# Sus scrofa ARHGAP21 (Rho GTPase activating protein 21) [I3LDR4]

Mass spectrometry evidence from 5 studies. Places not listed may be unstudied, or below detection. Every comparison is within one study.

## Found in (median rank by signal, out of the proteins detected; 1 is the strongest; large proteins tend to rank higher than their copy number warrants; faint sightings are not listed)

ileal contents | rank 160 of 270 (1 study)
granulosa cells | rank 1900 of 4300 (1 study)
cerebral cortex | rank 2800 of 4600 (1 study)
caudate nucleus | rank 3500 of 5100 (1 study)
pancreas | rank 4700 of 6900 (1 study)
pancreatic ductal organoids | rank 5400 of 8300 (1 study)